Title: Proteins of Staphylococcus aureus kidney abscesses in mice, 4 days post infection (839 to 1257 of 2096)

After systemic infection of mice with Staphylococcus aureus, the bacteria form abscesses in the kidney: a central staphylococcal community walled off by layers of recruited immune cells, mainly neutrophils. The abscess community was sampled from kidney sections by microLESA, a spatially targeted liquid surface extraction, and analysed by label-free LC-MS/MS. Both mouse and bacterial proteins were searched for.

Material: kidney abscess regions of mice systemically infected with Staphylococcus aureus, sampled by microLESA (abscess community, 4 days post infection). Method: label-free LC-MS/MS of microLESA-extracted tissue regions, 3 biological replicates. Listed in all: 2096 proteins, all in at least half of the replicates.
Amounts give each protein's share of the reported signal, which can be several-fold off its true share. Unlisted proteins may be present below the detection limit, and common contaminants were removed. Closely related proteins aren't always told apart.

Nudc – Nuclear migration protein nudC  76 ppm
Svil – Supervillin  76 ppm
Pafah1b1 – Platelet-activating factor acetylhydrolase IB subunit beta  76 ppm
Pgm1 – Phosphoglucomutase-1  76 ppm
Eif3i – Eukaryotic translation initiation factor 3 subunit I  76 ppm
Gdi1 – Rab GDP dissociation inhibitor alpha  76 ppm
Cisd1 – CDGSH iron-sulfur domain-containing protein 1  75 ppm
Dnajc8 – DnaJ homolog subfamily C member 8  75 ppm
Atp5f1c – ATP synthase F(1) complex subunit gamma, mitochondrial  75 ppm
Gmfg – Glia maturation factor gamma  75 ppm
Blvrb – Flavin reductase (NADPH)  75 ppm
Coro1b – Coronin-1B  75 ppm
Hck – Tyrosine-protein kinase HCK  75 ppm
Pecr – Peroxisomal trans-2-enoyl-CoA reductase  75 ppm
Myh14 – Myosin-14  75 ppm
Tcea1 – Transcription elongation factor A protein 1  74 ppm
Ap2a2 – AP-2 complex subunit alpha-2  74 ppm
Rab1b – Ras-related protein Rab-1B  74 ppm
Gatd3 – Glutamine amidotransferase-like class 1 domain-containing protein 3, mitochondrial  74 ppm
Dcps – m7GpppX diphosphatase  73 ppm
Syk – Tyrosine-protein kinase SYK  73 ppm
Psmb4 – Proteasome subunit beta type-4  73 ppm
Prpf19 – Pre-mRNA-processing factor 19  72 ppm
Gyg1 – Glycogenin-1  72 ppm
Hadhb – Trifunctional enzyme subunit beta, mitochondrial  72 ppm
Tcof1 – Treacle protein  72 ppm
Vat1 – Synaptic vesicle membrane protein VAT-1 homolog  71 ppm
Psmd3 – 26S proteasome non-ATPase regulatory subunit 3  71 ppm
Cybb – NADPH oxidase 2  71 ppm
Rab11fip5 – Rab11 family-interacting protein 5  71 ppm
Pdzk1 – Na(+)/H(+) exchange regulatory cofactor NHE-RF3  71 ppm
Ganab – Neutral alpha-glucosidase AB  71 ppm
Tmed10 – Transmembrane emp24 domain-containing protein 10  71 ppm
Paics – Bifunctional phosphoribosylaminoimidazole carboxylase/phosphoribosylaminoimidazole succinocarboxamide synthetase  71 ppm
Srrm2 – Serine/arginine repetitive matrix protein 2  70 ppm
Pdxk – Pyridoxal kinase  70 ppm
Stxbp2 – Syntaxin-binding protein 2  70 ppm
Copb2 – Coatomer subunit beta'  70 ppm
Grhpr – Glyoxylate reductase/hydroxypyruvate reductase  70 ppm
Ppa2 – Inorganic pyrophosphatase 2, mitochondrial  70 ppm
Srprb – Signal recognition particle receptor subunit beta  70 ppm
Ces1c – Carboxylesterase 1C  70 ppm
Qdpr – Dihydropteridine reductase  69 ppm
Eif3j1/Eif3j2 – Eukaryotic translation initiation factor 3 subunit J-A  69 ppm
Rac1 – Ras-related C3 botulinum toxin substrate 1  69 ppm
Mapk3 – Mitogen-activated protein kinase 3  69 ppm
Vav1 – Proto-oncogene vav  69 ppm
Dek – Protein DEK  69 ppm
Arhgef1 – Rho guanine nucleotide exchange factor 1  68 ppm
Ahcyl2 – Putative adenosylhomocysteinase 3  68 ppm
C5ar1 – C5a anaphylatoxin chemotactic receptor 1  68 ppm
Fxyd2 – Sodium/potassium-transporting ATPase subunit gamma  68 ppm
Ubap2l – Ubiquitin-associated protein 2-like  68 ppm
Atp1b1 – Sodium/potassium-transporting ATPase subunit beta-1  68 ppm
Hadh – Hydroxyacyl-coenzyme A dehydrogenase, mitochondrial  68 ppm
Sqor – Sulfide:quinone oxidoreductase, mitochondrial  67 ppm
Il16 – Pro-interleukin-16  67 ppm
Snx6 – Sorting nexin-6  67 ppm
Mmp9 – Matrix metalloproteinase-9  67 ppm
Gsta3 – Glutathione S-transferase A3  67 ppm
Slfn1 – Schlafen family member 1  67 ppm
Ndufa4 – Cytochrome c oxidase subunit NDUFA4  67 ppm
Pfdn4 – Prefoldin subunit 4  67 ppm
Psmb10 – Proteasome subunit beta type-10  66 ppm
Glod4 – Glyoxalase domain-containing protein 4  66 ppm
Psma2 – Proteasome subunit alpha type-2  66 ppm
Pnkp – Bifunctional polynucleotide phosphatase/kinase  66 ppm
Vamp3/Vamp2 – Vesicle-associated membrane protein 3  66 ppm
Myo18a – Unconventional myosin-XVIIIa  66 ppm
Tnc – Tenascin  66 ppm
Sf3a3 – Splicing factor 3A subunit 3  66 ppm
Dnajb11 – DnaJ homolog subfamily B member 11  65 ppm
Capn2 – Calpain-2 catalytic subunit  65 ppm
Ddx1 – ATP-dependent RNA helicase DDX1  65 ppm
Arpc3 – Actin-related protein 2/3 complex subunit 3  65 ppm
Ralb – Ras-related protein Ral-B  65 ppm
Xdh – Xanthine dehydrogenase/oxidase  65 ppm
Npepps – Puromycin-sensitive aminopeptidase  65 ppm
Rps7 – Small ribosomal subunit protein eS7  65 ppm, found in 2 of 3
Aldh8a1 – 2-aminomuconic semialdehyde dehydrogenase  65 ppm
Fkbp4 – Peptidyl-prolyl cis-trans isomerase FKBP4  65 ppm
Ddx39b – Spliceosome RNA helicase Ddx39b  65 ppm
Scin – Scinderin  65 ppm
Aldh7a1 – Alpha-aminoadipic semialdehyde dehydrogenase  65 ppm, found in 2 of 3
Shmt2 – Serine hydroxymethyltransferase, mitochondrial  65 ppm
Tmed9 – Transmembrane emp24 domain-containing protein 9  64 ppm
Ufm1 – Ubiquitin-fold modifier 1  64 ppm
Creld2 – Protein disulfide isomerase Creld2  64 ppm, found in 2 of 3
Eea1 – Early endosome antigen 1  64 ppm
Icam1 – Intercellular adhesion molecule 1  64 ppm
Cs – Citrate synthase, mitochondrial  64 ppm
Nisch – Nischarin  64 ppm
Diaph1 – Protein diaphanous homolog 1  64 ppm
Uqcrfs1 – Cytochrome b-c1 complex subunit Rieske, mitochondrial  64 ppm
Adpgk – ADP-dependent glucokinase  63 ppm, found in 2 of 3
Lrch4 – Leucine-rich repeat and calponin homology domain-containing protein 4  63 ppm
Pdzk1ip1 – PDZK1-interacting protein 1  63 ppm
Spr – Sepiapterin reductase  63 ppm
Chmp5 – Charged multivesicular body protein 5  63 ppm
Cdv3 – Protein CDV3  63 ppm
Capns1 – Calpain small subunit 1  63 ppm
Rnpep – Aminopeptidase B  63 ppm
Myo1c – Unconventional myosin-Ic  63 ppm
fda – Fructose-bisphosphate aldolase class 1 from Staphylococcus aureus  63 ppm
Psmb1 – Proteasome subunit beta type-1  62 ppm
Ckb – Creatine kinase B-type  62 ppm
Nop58 – Nucleolar protein 58  62 ppm
Aprt – Adenine phosphoribosyltransferase  62 ppm
Ifi47 – GTP-binding protein  62 ppm
Lamc1 – Laminin subunit gamma-1  62 ppm
Tmod3 – Tropomodulin-3  62 ppm
Poldip3 – Polymerase delta-interacting protein 3  62 ppm
Ugt1a7 – UDP-glucuronosyltransferase 1A7  62 ppm
Snrpa – U1 small nuclear ribonucleoprotein A  62 ppm
Tbca – Tubulin-specific chaperone A  61 ppm
Ak3 – GTP:AMP phosphotransferase AK3, mitochondrial  61 ppm
Mustn1 – Musculoskeletal embryonic nuclear protein 1  61 ppm
Glipr2 – Golgi-associated plant pathogenesis-related protein 1  61 ppm
Tjp1 – Tight junction protein 1  61 ppm
Enpep – Glutamyl aminopeptidase  60 ppm
Erp44 – Endoplasmic reticulum resident protein 44  60 ppm
Smap – Small acidic protein  60 ppm
Mki67 – Proliferation marker protein Ki-67  60 ppm
Eif3h – Eukaryotic translation initiation factor 3 subunit H  60 ppm
Rab8b – Ras-related protein Rab-8B  60 ppm
Stk4 – Serine/threonine-protein kinase 4  59 ppm
Tmx1 – Thioredoxin-related transmembrane protein 1  59 ppm
Trap1 – Heat shock protein 75 kDa, mitochondrial  59 ppm
Ctsg – Cathepsin G  59 ppm
Vtn – Vitronectin  59 ppm, found in 2 of 3
Psmb2 – Proteasome subunit beta type-2  59 ppm
Sumo1 – Small ubiquitin-related modifier 1  58 ppm
Ehd4 – EH domain-containing protein 4  58 ppm
Snap23 – Synaptosomal-associated protein 23  58 ppm
Psmc5 – 26S proteasome regulatory subunit 8  58 ppm
Ephx2 – Bifunctional epoxide hydrolase 2  58 ppm
Nono – Non-POU domain-containing octamer-binding protein  58 ppm
Adrm1 – Proteasomal ubiquitin receptor ADRM1  58 ppm
Slc4a4 – Electrogenic sodium bicarbonate cotransporter 1  58 ppm
Tax1bp3 – Tax1-binding protein 3  58 ppm
Atox1 – Copper transport protein ATOX1  58 ppm
Dctn2 – Dynactin subunit 2  57 ppm
Rps23 – Small ribosomal subunit protein uS12  57 ppm
gapC – Glyceraldehyde-3-phosphate dehydrogenase from Staphylococcus aureus  57 ppm, found in 2 of 3
Picalm – Phosphatidylinositol-binding clathrin assembly protein  57 ppm
Irgm1 – Immunity-related GTPase family M protein 1  57 ppm
Vps4b – Vacuolar protein sorting-associated protein 4B  57 ppm
Eps15 – Epidermal growth factor receptor substrate 15  57 ppm
Q91V76 – Ester hydrolase C11orf54 homolog  57 ppm
Apex1 – DNA repair nuclease/redox regulator APEX1  57 ppm
Palld – Palladin  56 ppm
Dynlrb1 – Dynein light chain roadblock-type 1  56 ppm
Arrb2 – Beta-arrestin-2  56 ppm
Rbpms – RNA-binding protein with multiple splicing  56 ppm
Sgta – Small glutamine-rich tetratricopeptide repeat-containing protein alpha  56 ppm
Asl – Argininosuccinate lyase  56 ppm
Bphl – Serine hydrolase BPHL  56 ppm
Rprd1b – Regulation of nuclear pre-mRNA domain-containing protein 1B  55 ppm
Il1rn – Interleukin-1 receptor antagonist protein  55 ppm
Ubxn1 – UBX domain-containing protein 1  55 ppm
Ppm1g – Protein phosphatase 1G  55 ppm
Snx18 – Sorting nexin-18  55 ppm
Bgn – Biglycan  55 ppm
Chmp2b – Charged multivesicular body protein 2b  55 ppm
Dnajc3 – DnaJ homolog subfamily C member 3  54 ppm
Cpne1 – Copine-1  54 ppm
Hdgfl2 – Hepatoma-derived growth factor-related protein 2  54 ppm
Flot1 – Flotillin-1  54 ppm
Pds5a – Sister chromatid cohesion protein PDS5 homolog A  54 ppm
Gps1 – COP9 signalosome complex subunit 1  54 ppm, found in 2 of 3
Abracl – Costars family protein ABRACL  54 ppm
Sart3 – Spliceosome associated factor 3, U4/U6 recycling protein  54 ppm
Rab8a – Ras-related protein Rab-8A  54 ppm
Hcfc1 – Host cell factor 1  54 ppm
Pitpna – Phosphatidylinositol transfer protein alpha isoform  53 ppm
Arhgap45 – Rho GTPase-activating protein 45  53 ppm
Eps15l1 – Epidermal growth factor receptor substrate 15-like 1  53 ppm
Nans – N-acetylneuraminate-9-phosphate synthase  53 ppm
Clip1 – CAP-Gly domain-containing linker protein 1  53 ppm
Gtf2f1 – General transcription factor IIF subunit 1  53 ppm
Ap2m1 – AP-2 complex subunit mu  53 ppm
Phb2 – Prohibitin-2  53 ppm
Spta1 – Spectrin alpha chain, erythrocytic 1  53 ppm
Cyc1 – Cytochrome c1, heme protein, mitochondrial  53 ppm
Ubqln1 – Ubiquilin-1  53 ppm
Ero1a – ERO1-like protein alpha  53 ppm
Stx12 – Syntaxin-12  53 ppm
Macf1 – Microtubule-actin cross-linking factor 1, isoforms 1/2/3/4  53 ppm
G3bp2 – Ras GTPase-activating protein-binding protein 2  53 ppm
Kctd12 – BTB/POZ domain-containing protein KCTD12  52 ppm
Cops4 – COP9 signalosome complex subunit 4  52 ppm
Tjp2 – Tight junction protein 2  52 ppm
Fis1 – Mitochondrial fission 1 protein  52 ppm
Ctsl – Procathepsin L  52 ppm
Cox6c – Cytochrome c oxidase subunit 6C  52 ppm
Dmgdh – Dimethylglycine dehydrogenase, mitochondrial  52 ppm
Atp6v1c1 – V-type proton ATPase subunit C 1  52 ppm
Rcc2 – Protein RCC2  52 ppm
Copz1 – Coatomer subunit zeta-1  52 ppm
Cenpv – Centromere protein V  51 ppm
Ugdh – UDP-glucose 6-dehydrogenase  51 ppm
Ndufb4 – NADH dehydrogenase [ubiquinone] 1 beta subcomplex subunit 4  51 ppm
Eif3e – Eukaryotic translation initiation factor 3 subunit E  51 ppm, found in 2 of 3
Rps24 – Small ribosomal subunit protein eS24  51 ppm
Pfdn2 – Prefoldin subunit 2  51 ppm
Suclg1 – Succinate--CoA ligase [ADP/GDP-forming] subunit alpha, mitochondrial  51 ppm
Ndufa7 – NADH dehydrogenase [ubiquinone] 1 alpha subcomplex subunit 7  51 ppm, found in 2 of 3
Sh3bgrl – Adapter Sh3bgrl  51 ppm
Fcgr2 – Low affinity immunoglobulin gamma Fc region receptor II  51 ppm
C4b – Complement C4-B  51 ppm
Rsl1d1 – Ribosomal L1 domain-containing protein 1  51 ppm
Ifitm3 – Interferon-induced transmembrane protein 3  51 ppm
Ptpa – Serine/threonine-protein phosphatase 2A activator  50 ppm
Aif1l – Allograft inflammatory factor 1-like  50 ppm
Ctnnb1 – Catenin beta-1  50 ppm
Impa1 – Inositol monophosphatase 1  50 ppm
Csde1 – Cold shock domain-containing protein E1  50 ppm
Tcirg1 – V-type proton ATPase subunit a  50 ppm
Rad23b – UV excision repair protein RAD23 homolog B  50 ppm
Tnks1bp1 – 182 kDa tankyrase-1-binding protein  50 ppm
Rps15a – Small ribosomal subunit protein uS8  50 ppm, found in 2 of 3
Psmc4 – 26S proteasome regulatory subunit 6B  50 ppm
Fyb1 – FYN-binding protein 1  49 ppm
Raver1 – Ribonucleoprotein PTB-binding 1  49 ppm
Eif2s2 – Eukaryotic translation initiation factor 2 subunit 2  49 ppm
Xpnpep1 – Xaa-Pro aminopeptidase 1  49 ppm, found in 2 of 3
Srp72 – Signal recognition particle subunit SRP72  49 ppm
Pgm2 – Phosphopentomutase  49 ppm
Cope – Coatomer subunit epsilon  49 ppm
Rab32 – Ras-related protein Rab-32  48 ppm
Nufip2 – FMR1-interacting protein NUFIP2  48 ppm
Hao2 – 2-Hydroxyacid oxidase 2  48 ppm
Sel1l – Protein sel-1 homolog 1  48 ppm
Tpp2 – Tripeptidyl-peptidase 2  48 ppm
Wasf2 – Actin-binding protein WASF2  48 ppm
Slc16a1 – Monocarboxylate transporter 1  48 ppm
Txnl1 – Thioredoxin-like protein 1  48 ppm
Lrp1 – Prolow-density lipoprotein receptor-related protein 1  48 ppm
Golm1 – Golgi membrane protein 1  48 ppm
Aldh1a2 – Retinal dehydrogenase 2  48 ppm
Flot2 – Flotillin-2  48 ppm
Smarcc2 – SWI/SNF complex subunit SMARCC2  47 ppm
Supt16h – FACT complex subunit SPT16  47 ppm
Myof – Myoferlin  47 ppm
Atp2b4 – Plasma membrane calcium-transporting ATPase 4  47 ppm
Acads – Short-chain specific acyl-CoA dehydrogenase, mitochondrial  47 ppm
Gc – Vitamin D-binding protein  47 ppm
Ppp6r1 – Serine/threonine-protein phosphatase 6 regulatory subunit 1  47 ppm
S100a10 – Protein S100-A10  47 ppm
Nudt21 – Cleavage and polyadenylation specificity factor subunit 5  47 ppm
Manf – Mesencephalic astrocyte-derived neurotrophic factor  47 ppm
Col6a2 – Collagen alpha-2(VI) chain  46 ppm, found in 2 of 3
Pbld1 – Phenazine biosynthesis-like domain-containing protein 1  46 ppm
Mccc1 – Methylcrotonoyl-CoA carboxylase subunit alpha, mitochondrial  46 ppm
Padi4 – Protein-arginine deiminase type-4  46 ppm
Lamtor1 – Ragulator complex protein LAMTOR1  46 ppm
Eif2s1 – Eukaryotic translation initiation factor 2 subunit 1  46 ppm
Psmd4 – 26S proteasome non-ATPase regulatory subunit 4  46 ppm
Eif3k – Eukaryotic translation initiation factor 3 subunit K  46 ppm, found in 2 of 3
Mob1a/Mob1b – MOB kinase activator 1A  46 ppm
Glrx3 – Glutaredoxin-3  46 ppm
Gsto1 – Glutathione S-transferase omega-1  46 ppm
Rps6ka3 – Ribosomal protein S6 kinase alpha-3  45 ppm
Psmd9 – 26S proteasome non-ATPase regulatory subunit 9  45 ppm
Ppt1 – Palmitoyl-protein thioesterase 1  45 ppm
Mat2a – S-adenosylmethionine synthase isoform type-2  45 ppm
Dpysl3 – Dihydropyrimidinase-like 3  45 ppm
butA – Diacetyl reductase [(S)-acetoin forming] from Staphylococcus aureus  45 ppm
Krt7 – Keratin, type II cytoskeletal 7  45 ppm
Sars1 – Serine--tRNA ligase, cytoplasmic  45 ppm
Casp3 – Caspase-3  45 ppm, found in 2 of 3
Hacl1 – 2-hydroxyacyl-CoA lyase 1  45 ppm
Pter – N-acetyltaurine hydrolase  45 ppm, found in 2 of 3
Serpinc1 – Antithrombin-III  45 ppm
Dnm1l – Dynamin-1-like protein  45 ppm
Arfip1 – Arfaptin-1  45 ppm
Fpr2 – Formyl peptide receptor 2  45 ppm
Sorbs2 – Sorbin and SH3 domain-containing protein 2  45 ppm
Gbp7 – Guanylate-binding protein 7  45 ppm, found in 2 of 3
Ptpn1 – Tyrosine-protein phosphatase non-receptor type 1  45 ppm
Plaa – Phospholipase A-2-activating protein  45 ppm
Ndufs1 – NADH-ubiquinone oxidoreductase 75 kDa subunit, mitochondrial  45 ppm
Ctsb – Cathepsin B  44 ppm
Rcn1 – Reticulocalbin-1  44 ppm
Rap1b – Ras-related protein Rap-1b  44 ppm
Aldh3a2 – Aldehyde dehydrogenase family 3 member A2  44 ppm
Bcap31 – B-cell receptor-associated protein 31  44 ppm
Gspt1 – Eukaryotic peptide chain release factor GTP-binding subunit ERF3A  44 ppm
Iars1 – Isoleucine--tRNA ligase, cytoplasmic  44 ppm
Tinag – Tubulointerstitial nephritis antigen-like  44 ppm
Cdc5l – Cell division cycle 5-like protein  44 ppm
Scamp1 – Secretory carrier-associated membrane protein 1  44 ppm
Eif4a3 – Eukaryotic initiation factor 4A-III  44 ppm
Lama5 – Laminin subunit alpha-5  44 ppm
Akr7a2 – Aflatoxin B1 aldehyde reductase member 2  44 ppm, found in 2 of 3
Pfkl – ATP-dependent 6-phosphofructokinase, liver type  43 ppm
Uqcr10 – Cytochrome b-c1 complex subunit 9  43 ppm
Igbp1 – Immunoglobulin-binding protein 1  43 ppm
Iqgap2 – Ras GTPase-activating-like protein IQGAP2  43 ppm
Mri1 – Methylthioribose-1-phosphate isomerase  43 ppm
Gga1 – ADP-ribosylation factor-binding protein GGA1  43 ppm
Sdc4 – Syndecan-4  43 ppm
Syap1 – Synapse-associated protein 1  43 ppm
Ddt – D-dopachrome decarboxylase  43 ppm
Tmem43 – Transmembrane protein 43  43 ppm
Parvg – Gamma-parvin  43 ppm
Atxn10 – Ataxin-10  43 ppm
Pdha1 – Pyruvate dehydrogenase E1 component subunit alpha, somatic form, mitochondrial  42 ppm
Eif5 – Eukaryotic translation initiation factor 5  42 ppm
Phactr4 – Phosphatase and actin regulator 4  42 ppm
Plin2 – Perilipin-2  42 ppm
Golga5 – Golgin subfamily A member 5  42 ppm
Lonp1 – Lon protease homolog, mitochondrial  42 ppm
Arcn1 – Coatomer subunit delta  42 ppm
Cse1l – Exportin-2  42 ppm
P4ha1 – Prolyl 4-hydroxylase subunit alpha-1  42 ppm
Sae1 – SUMO-activating enzyme subunit 1  42 ppm
Ap1m1 – AP-1 complex subunit mu-1  42 ppm
Sec23b – Protein transport protein Sec23B  42 ppm
Uap1l1 – UDP-N-acetylhexosamine pyrophosphorylase-like protein 1  42 ppm
Ilf2 – Interleukin enhancer-binding factor 2  42 ppm
Pcca – Propionyl-CoA carboxylase alpha chain, mitochondrial  42 ppm
Mark2 – Serine/threonine-protein kinase MARK2  42 ppm
Ptgr2 – Prostaglandin reductase 2  42 ppm
Ssr1 – Translocon-associated protein subunit alpha  42 ppm
Washc2 – WASH complex subunit 2  41 ppm
Igkc – Immunoglobulin kappa constant  41 ppm, found in 2 of 3
Gvin1 – Interferon-induced very large GTPase 1  41 ppm
Aars1 – Alanine--tRNA ligase, cytoplasmic  41 ppm
Jpt2 – Jupiter microtubule associated homolog 2  41 ppm
Ubtf – Nucleolar transcription factor 1  41 ppm
Pfas – Phosphoribosylformylglycinamidine synthase  41 ppm
Fabp3 – Fatty acid-binding protein, heart  41 ppm
Pls3 – Plastin-3  41 ppm
Rai14 – Ankycorbin  41 ppm
Hagh – Hydroxyacylglutathione hydrolase, mitochondrial  41 ppm
Cbl – E3 ubiquitin-protein ligase CBL  41 ppm
Ada – Adenosine deaminase  41 ppm
Abi1 – Abl interactor 1  41 ppm
Lrpap1 – Alpha-2-macroglobulin receptor-associated protein  40 ppm
Add3 – Gamma-adducin  40 ppm
Necap2 – Adaptin ear-binding coat-associated protein 2  40 ppm
Psmd14 – 26S proteasome non-ATPase regulatory subunit 14  40 ppm
Cyb5b – Cytochrome b5 type B  40 ppm
Aldh5a1 – Succinate-semialdehyde dehydrogenase, mitochondrial  40 ppm, found in 2 of 3
Srpk1 – SRSF protein kinase 1  40 ppm
Il1b – Interleukin-1 beta  40 ppm
Myo1g – Unconventional myosin-Ig  40 ppm
Pafah1b2 – Platelet-activating factor acetylhydrolase IB subunit alpha2  40 ppm
Atg3 – Ubiquitin-like-conjugating enzyme ATG3  40 ppm
Rab5b – Ras-related protein Rab-5B  40 ppm
Ccdc88b – Coiled-coil domain-containing protein 88B  40 ppm
Acbd3 – Golgi resident protein GCP60  40 ppm
Nmt1 – Glycylpeptide N-tetradecanoyltransferase 1  40 ppm
Son – Protein SON  40 ppm
Pcyt1a – Choline-phosphate cytidylyltransferase A  40 ppm
Dock2 – Dedicator of cytokinesis protein 2  40 ppm
Vps26b – Vacuolar protein sorting-associated protein 26B  40 ppm
Niban1 – Protein Niban 1  40 ppm
Srm – Spermidine synthase  40 ppm
Pgls – 6-phosphogluconolactonase  40 ppm
Lrrc59 – Leucine-rich repeat-containing protein 59  40 ppm
Serpina1c/Serpina1a – Alpha-1-antitrypsin 1-3  40 ppm, found in 2 of 3
Ddb1 – DNA damage-binding protein 1  40 ppm
Prkcd – Protein kinase C delta type  39 ppm, found in 2 of 3
Plcg2 – 1-phosphatidylinositol 4,5-bisphosphate phosphodiesterase gamma-2  39 ppm
Eif3l – Eukaryotic translation initiation factor 3 subunit L  39 ppm
Yars1 – Tyrosine--tRNA ligase, cytoplasmic  39 ppm
Celf2 – CUGBP Elav-like family member 2  39 ppm
Sucla2 – Succinate--CoA ligase [ADP-forming] subunit beta, mitochondrial  39 ppm, found in 2 of 3
Lrrfip2 – Leucine-rich repeat flightless-interacting protein 2  39 ppm
Stoml2 – Stomatin-like protein 2, mitochondrial  39 ppm
Oxsr1 – Serine/threonine-protein kinase OSR1  39 ppm
Stk24 – Serine/threonine-protein kinase 24  39 ppm
Lman1 – Protein ERGIC-53  38 ppm, found in 2 of 3
Higd1a – HIG1 domain family member 1A, mitochondrial  38 ppm
Arhgef6 – Rho guanine nucleotide exchange factor 6  38 ppm
Rpl35a – Large ribosomal subunit protein eL33  38 ppm
Psma4 – Proteasome subunit alpha type-4  38 ppm, found in 2 of 3
Smarca5 – SWI/SNF-related matrix-associated actin-dependent regulator of chromatin subfamily A member 5  38 ppm
Dock7 – Dedicator of cytokinesis protein 7  38 ppm, found in 2 of 3
Eif4g2 – Eukaryotic translation initiation factor 4 gamma 2  38 ppm
Impdh2 – Inosine-5'-monophosphate dehydrogenase 2  38 ppm
Polr2a – DNA-directed RNA polymerase II subunit RPB1  38 ppm
Fkbp15 – FK506-binding protein 15  38 ppm
Lyn – Tyrosine-protein kinase Lyn  38 ppm
Ssr4 – Translocon-associated protein subunit delta  38 ppm
Chmp2a – Charged multivesicular body protein 2a  38 ppm
Psme3 – Proteasome activator complex subunit 3  38 ppm
Nt5c – 5'(3')-deoxyribonucleotidase, cytosolic type  38 ppm
Cyb5r3 – NADH-cytochrome b5 reductase 3  38 ppm
Skap2 – Src kinase-associated phosphoprotein 2  38 ppm
Sirt2 – NAD-dependent protein deacetylase sirtuin-2  37 ppm
Rbm14 – RNA-binding protein 14  37 ppm
dnaK – Chaperone protein DnaK from Staphylococcus aureus  37 ppm
Coq9 – Ubiquinone biosynthesis protein COQ9, mitochondrial  37 ppm
Ndufa9 – NADH dehydrogenase [ubiquinone] 1 alpha subcomplex subunit 9, mitochondrial  37 ppm, found in 2 of 3
Rsu1 – Ras suppressor protein 1  37 ppm
Sec31a – Protein transport protein Sec31A  37 ppm
Bpnt1 – 3'(2'),5'-bisphosphate nucleotidase 1  37 ppm
Atp6v1h – V-type proton ATPase subunit H  37 ppm
Rnf213 – E3 ubiquitin-protein ligase RNF213  37 ppm
Coro1c – Coronin-1C  37 ppm, found in 2 of 3
Cda – Cytidine deaminase  37 ppm
Acsl1 – Long-chain-fatty-acid--CoA ligase 1  37 ppm
Atp6v1d – V-type proton ATPase subunit D  37 ppm
Vps26a – Vacuolar protein sorting-associated protein 26A  37 ppm
Rcn3 – Reticulocalbin-3  37 ppm
Ranbp2 – E3 SUMO-protein ligase RanBP2  37 ppm
Arhgap4 – Rho GTPase activating protein 4  36 ppm
Dok3 – Docking protein 3  36 ppm
Ranbp3 – Ran-binding protein 3  36 ppm
Cpsf6 – Cleavage and polyadenylation specificity factor subunit 6  36 ppm
Cubn – Cubilin  36 ppm
Scamp2 – Secretory carrier-associated membrane protein 2  36 ppm
Cryl1 – Lambda-crystallin homolog  36 ppm
Xrn2 – 5'-3' exoribonuclease 2  36 ppm
Nomo1 – BOS complex subunit NOMO1  36 ppm
Dync1li2 – Cytoplasmic dynein 1 light intermediate chain 2  36 ppm